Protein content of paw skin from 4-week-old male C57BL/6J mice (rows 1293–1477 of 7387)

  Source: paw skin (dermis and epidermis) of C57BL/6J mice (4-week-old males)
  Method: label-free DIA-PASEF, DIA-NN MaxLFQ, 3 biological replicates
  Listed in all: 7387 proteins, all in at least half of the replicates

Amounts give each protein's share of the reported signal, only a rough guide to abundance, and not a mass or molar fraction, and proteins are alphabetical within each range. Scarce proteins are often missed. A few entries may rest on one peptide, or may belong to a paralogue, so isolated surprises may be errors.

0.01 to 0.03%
Abl interactor 1 (Abi1) [Q8CBW3]; Acyl-coenzyme A thioesterase 13 (Acot13) [Q9CQR4]; Peroxisomal acyl-coenzyme A oxidase 3 (Acox3) [Q9EPL9]; 1-acyl-sn-glycerol-3-phosphate acyltransferase delta (Agpat4) [Q8K4X7]; Aldehyde dehydrogenase family 3 member B1 (Aldh3b1/Aldh3b2) [Q80VQ0]; Annexin A3 (Anxa3) [O35639]; AP-1 complex subunit mu-1 (Ap1m1/Ap1m2) [P35585]; AP-2 complex subunit sigma (Ap2s1) [P62743]; Adipocyte plasma membrane-associated protein (Apmap) [Q9D7N9]; Beta-2-glycoprotein 1 (Apoh) [Q01339]; Plasma membrane calcium-transporting ATPase 1 (Atp2b1/Atp2b4) [G5E829]; Copine-1 (Cpne1/Cpne3) [Q8C166]; Copine-2 (Cpne2/Cpne3/Cpne6/…) [P59108]; Cellular retinoic acid-binding protein 2 (Crabp2) [P22935]; Cold shock domain-containing protein E1 (Csde1) [Q91W50]; Exportin-2 (Cse1l) [Q9ERK4]; Dipeptidyl peptidase 1 (Ctsc) [P97821]; Pro-cathepsin H (Ctsh) [P49935].
Lanosterol 14-alpha demethylase (Cyp51a1) [Q8K0C4]; DAZ-associated protein 1 (Dazap1) [Q9JII5]; Putative hydrolase DDAH2 (Ddah2) [Q99LD8]; ATP-dependent RNA helicase DDX3X (Ddx3x) [Q62167]; DnaJ homolog subfamily B member 1 (Dnajb1) [Q9QYJ3]; DnaJ homolog subfamily C member 8 (Dnajc8) [Q6NZB0]; Deoxyribonuclease-2-alpha (Dnase2) [P56542]; 3-beta-hydroxysteroid-Delta(8),Delta(7)-isomerase (Ebp) [P70245]; Early endosome antigen 1 (Eea1) [Q8BL66]; 116 kDa U5 small nuclear ribonucleoprotein component (Eftud2) [O08810]; Eukaryotic translation initiation factor 4E (Eif4e) [P63073]; Eukaryotic translation initiation factor 4 gamma 2 (Eif4g2) [Q62448]; Cytosolic endo-beta-N-acetylglucosaminidase (Engase) [Q8BX80]; Band 4.1-like protein 2 (Epb41l2) [O70318]; Epidermal growth factor receptor kinase substrate 8-like protein 2 (Eps8l2) [Q99K30]; Filamin-C (Flnc) [Q8VHX6]; Gatd3a; ATPase GET3 (Get3) [O54984].
Gamma-glutamyl hydrolase (Ggh) [Q9Z0L8]; Hydroxyacylglutathione hydrolase, mitochondrial (Hagh) [Q99KB8]; Isoamyl acetate-hydrolyzing esterase 1 homolog (Iah1) [Q9DB29]; Isoleucine--tRNA ligase, mitochondrial (Iars2) [Q8BIJ6]; Isocitrate dehydrogenase [NAD] subunit gamma 1, mitochondrial (Idh3g) [P70404]; IL36RN; Isochorismatase domain-containing protein 1 (Isoc1) [Q91V64]; IST1 homolog (Ist1) [Q9CX00]; Integral membrane protein 2B (Itm2b) [O89051]; Kinesin light chain 1 (Klc1) [O88447]; Kinesin light chain 3 (Klc3) [Q91W40]; Keratin, type I cytoskeletal 18 (Krt18) [P05784]; Laminin subunit gamma-2 (Lamc2) [Q61092]; Mitochondrial proton/calcium exchanger protein (Letm1) [Q9Z2I0]; LIM domain and actin-binding protein 1 (Lima1) [Q9ERG0]; Leucine-rich repeat-containing protein 47 (Lrrc47) [Q505F5]; Putative RNA-binding protein Luc7-like 1 (Luc7l/Luc7l2) [Q9CYI4]; Putative RNA-binding protein Luc7-like 2 (Luc7l2) [Q7TNC4].
Microtubule-associated protein 2 (Map2) [P20357]; Microtubule-associated protein RP/EB family member 2 (Mapre2) [Q8R001]; Malectin (Mlec) [Q6ZQI3]; Mitochondrial carrier homolog 2 (Mtch2) [Q791V5]; Major urinary protein 20 (Mup20) [Q5FW60]; Major urinary protein 3 (Mup3) [P04939]; Diphosphomevalonate decarboxylase (Mvd) [Q99JF5]; MYG1 exonuclease (Myg1) [Q9JK81]; Nuclear autoantigenic sperm protein (Nasp) [Q99MD9]; NADH dehydrogenase [ubiquinone] 1 alpha subcomplex subunit 8 (Ndufa8) [Q9DCJ5]; NADH dehydrogenase [ubiquinone] iron-sulfur protein 4, mitochondrial (Ndufs4) [Q9CXZ1]; E3 ubiquitin-protein ligase NEDD4-like (Nedd4l) [Q8CFI0]; Sterol-4-alpha-carboxylate 3-dehydrogenase, decarboxylating (Nsdhl) [Q9R1J0]; Vesicle-fusing ATPase (Nsf) [P46460]; 5'(3')-deoxyribonucleotidase, cytosolic type (Nt5c) [Q9JM14]; Nucleobindin-2 (Nucb2) [P81117]; Osteoclast-stimulating factor 1 (Ostf1) [Q62422]; Serine/threonine-protein kinase PAK 2 (Pak2) [Q8CIN4].
Phosphoenolpyruvate carboxykinase [GTP], mitochondrial (Pck2) [Q8BH04]; Perilipin-2 (Plin2) [P43883]; Phospholipid phosphatase 3 (Plpp3) [Q99JY8]; Periaxin (Prx) [O55103]; Poly(U)-binding-splicing factor PUF60 (Puf60) [Q3UEB3]; Transcriptional activator protein Pur-alpha (Pura) [P42669]; Ras-related protein Rab-35 (Rab35) [Q6PHN9]; RNA-binding protein 14 (Rbm14) [Q8C2Q3]; RNA-binding protein 39 (Rbm39) [Q8VH51]; Rho-related GTP-binding protein RhoG (Rhog) [P84096]; Small ribosomal subunit protein uS19 (Rps15) [P62843]; Ribosomal protein S6 kinase alpha-1 (Rps6ka1/Rps6ka2/Rps6ka3) [P18653]; Ribosome maturation protein SBDS (Sbds) [P70122]; Acyl-CoA desaturase 1 (Scd1/Scd3) [P13516]; Sciellin (Scel) [Q9EQG3]; Splicing factor 3A subunit 2 (Sf3a2) [Q62203]; Sideroflexin-1 (Sfxn1) [Q99JR1]; U5 small nuclear ribonucleoprotein 200 kDa helicase (Snrnp200) [Q6P4T2].
U1 small nuclear ribonucleoprotein A (Snrpa) [Q62189]; Signal transducer and activator of transcription 3 (Stat3) [P42227]; Stromal interaction molecule 1 (Stim1) [P70302]; Tumor-associated calcium signal transducer 2 (Tacstd2) [Q8BGV3]; Transmembrane 9 superfamily member 4 (Tm9sf4) [Q8BH24]; Mitochondrial import receptor subunit TOM22 homolog (Tomm22) [Q9CPQ3]; Tubulin beta-2B chain (Tubb2b) [Q9CWF2]; Ubiquitin carboxyl-terminal hydrolase isozyme L5 (Uchl5) [Q9WUP7]; UDP-glucose:glycoprotein glucosyltransferase 1 (Uggt1) [Q6P5E4]; Ubiquitin carboxyl-terminal hydrolase 7 (Usp7) [Q6A4J8]; Versican core protein (Vcan) [Q62059]; Vacuolar protein-sorting-associated protein 25 (Vps25) [Q9CQ80]; Vacuolar protein sorting-associated protein 26B (Vps26b) [Q8C0E2]; Vacuolar protein sorting-associated protein VTA1 homolog (Vta1) [Q9CR26]; WW domain-binding protein 2 (Wbp2) [P97765]; Xaa-Pro aminopeptidase 1 (Xpnpep1) [Q6P1B1]; Exportin-1 (Xpo1) [Q6P5F9].

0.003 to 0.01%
Arf-GAP with coiled-coil, ANK repeat and PH domain-containing protein 2 (Acap2) [Q6ZQK5]; Apoptosis-inducing factor 1, mitochondrial (Aifm1) [Q9Z0X1]; Delta-1-pyrroline-5-carboxylate dehydrogenase, mitochondrial (Aldh4a1) [Q8CHT0]; Arginine and glutamate-rich protein 1 (Arglu1) [Q3UL36]; Copper transport protein ATOX1 (Atox1) [O08997]; Bcl-2-associated transcription factor 1 (Bclaf1) [Q8K019]; Bzw2; Calcium-binding protein 39-like (Cab39l) [Q9DB16]; Caspase-1 (Casp1) [P29452]; Caveolin-2 (Cav2) [Q9WVC3]; Protein CDV3 (Cdv3) [Q4VAA2]; Charged multivesicular body protein 3 (Chmp3) [Q9CQ10]; Collagen alpha-1(XV) chain (Col15a1) [O35206].
COP9 signalosome complex subunit 3 (Cops3) [O88543]; Cleavage and polyadenylation specificity factor subunit 6 (Cpsf6) [Q6NVF9]; Crk-like protein (Crkl) [P47941]; Casein kinase II subunit alpha (Csnk2a1) [Q60737]; Protein DEK (Dek) [Q7TNV0]; Dolichol-phosphate mannosyltransferase subunit 1 (Dpm1) [O70152]; Dual specificity protein phosphatase 14 (Dusp14) [Q9JLY7]; Translation initiation factor eIF2B subunit delta (Eif2b4) [Q61749]; Mammalian ependymin-related protein 1 (Epdr1) [Q99M71]; Junctional adhesion molecule A (F11r) [O88792]; Fibulin-2 (Fbln2) [P37889]; Peptidyl-prolyl cis-trans isomerase FKBP4 (Fkbp4) [P30416]; Gigaxonin (Gan) [Q8CA72].
Trifunctional purine biosynthetic protein adenosine-3 (Gart) [Q64737]; High mobility group nucleosome-binding domain-containing protein 5 (Hmgn5) [Q9JL35]; Interleukin-1 receptor antagonist protein (Il1rn) [P25085]; Interleukin enhancer-binding factor 2 (Ilf2) [Q9CXY6]; Alpha-internexin (Ina/Nefm) [P46660]; Isovaleryl-CoA dehydrogenase, mitochondrial (Ivd) [Q9JHI5]; Kallikrein-8 (Klk8) [Q61955]; Kynurenine--oxoglutarate transaminase 1 (Kyat1) [Q8BTY1]; Laminin subunit beta-1 (Lamb1) [P02469]; La-related protein 1 (Larp1) [Q6ZQ58]; Leucine--tRNA ligase, cytoplasmic (Lars1) [Q8BMJ2]; Loricrin (Loricrin) [P18165]; Prolow-density lipoprotein receptor-related protein 1 (Lrp1) [Q91ZX7].
Dolichyl-diphosphooligosaccharide--protein glycosyltransferase subunit MAGT1 (Magt1) [Q9CQY5]; Amine oxidase [flavin-containing] B (Maob) [Q8BW75]; Microtubule-associated protein 1 light chain 3 alpha (Map1lc3a/Map1lc3b) [Q91VR7]; Methionine aminopeptidase 1 (Metap1) [Q8BP48]; MOB kinase activator 1A (Mob1a) [Q921Y0]; Monofunctional C1-tetrahydrofolate synthase, mitochondrial (Mthfd1l) [Q3V3R1]; N-alpha-acetyltransferase 10 (Naa10) [Q9QY36]; NADH dehydrogenase [ubiquinone] 1 alpha subcomplex subunit 12 (Ndufa12) [Q7TMF3]; NADH dehydrogenase [ubiquinone] iron-sulfur protein 7, mitochondrial (Ndufs7) [Q9DC70]; Nuclear factor 1 B-type (Nfib) [P97863]; Nidogen-2 (Nid2) [O88322]; Cleavage and polyadenylation specificity factor subunit 5 (Nudt21) [Q9CQF3]; Diphosphoinositol polyphosphate phosphohydrolase 1 (Nudt3) [Q9JI46].
Nuclear mitotic apparatus protein 1 (Numa1) [E9Q7G0]; OCIA domain-containing protein 1 (Ociad1) [Q9CRD0]; Phosphoglucomutase-like protein 5 (Pgm5) [Q8BZF8]; PHD finger-like domain-containing protein 5A (Phf5a) [P83870]; Phosphatidylinositol transfer protein beta isoform (Pitpnb) [P53811]; Peptidyl-prolyl cis-trans isomerase H (Ppih) [Q9D868]; Neurabin-2 (Ppp1r9b) [Q6R891]; Inactive tyrosine-protein kinase 7 (Ptk7) [Q8BKG3]; Ras-related protein Rap-2a (Rap2a/Rap2b/Rap2c) [Q80ZJ1]; Ras-related protein R-Ras (Rras/Rras2) [P10833]; Phosphatidylinositol-3-phosphatase SAC1 (Sacm1l) [Q9EP69]; Scinderin (Scin) [Q60604]; Protein SEC13 homolog (Sec13) [Q9D1M0].
Sigma non-opioid intracellular receptor 1 (Sigmar1) [O55242]; Mitochondrial adenyl nucleotide antiporter SLC25A24 (Slc25a24) [Q8BMD8]; Solute carrier family 2, facilitated glucose transporter member 1 (Slc2a1) [P17809]; Protein SON (Son) [Q9QX47]; Syntaxin-12 (Stx12) [Q9ER00]; Synaptophysin-like protein 1 (Sypl1) [O09117]; Tax1-binding protein 3 (Tax1bp3) [Q9DBG9]; Cytotoxic granule associated RNA binding protein TIA1 (Tia1/Tial1) [P52912]; Tumor protein D54 (Tpd52l2) [Q9CYZ2]; Transformer-2 protein homolog alpha (Tra2a/Tra2b) [Q6PFR5]; Multifunctional methyltransferase subunit TRM112-like protein (Trmt112) [Q9DCG9]; Thiosulfate sulfurtransferase (Tst) [P52196]; Ubiquitin carboxyl-terminal hydrolase 4 (Usp4) [P35123].